DHFS – Dihydrofolate synthetase in Arabidopsis thaliana

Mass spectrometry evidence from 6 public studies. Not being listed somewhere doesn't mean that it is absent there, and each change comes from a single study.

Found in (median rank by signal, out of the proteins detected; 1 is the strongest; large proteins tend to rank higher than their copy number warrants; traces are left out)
* seedling [no. 2500 of 4000 (3 studies, 1900 to 3400)]
* seed [no. 4900 of 7800 (1 study)]

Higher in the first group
* Arabidopsis thaliana Col-0 plants; carbon starvation vs control with carbon: 1.8× (n=4)
* Arabidopsis thaliana Col-0 plants; nitrogen starvation vs control with nitrogen: 2.4× (n=4)
* Arabidopsis thaliana plants; nitrogen starvation vs control with nitrogen, in atg5 knockout: 1.9× (n=4)
* Arabidopsis thaliana plants; nitrogen starvation vs control with nitrogen, in atg8 nine-gene mutant: 2× (n=4)

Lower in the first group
* seedlings of Arabidopsis thaliana Col-0; gun1-101 clpc1 double mutant (20 days) vs wild type (11 days): 5.6× (n=3)

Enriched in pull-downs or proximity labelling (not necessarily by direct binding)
* streptavidin pull-downs of mitochondria from Arabidopsis thaliana root cell cultures; MTF BirA mitochondrial pull-down vs wild-type control pull-down: 3.6× (n=3)
* mRACE affinity purifications from Arabidopsis thaliana root cultures; mRACE pull-down of MTF-labelled mitochondria vs wild-type negative control, root cultures: 3.7× (n=3)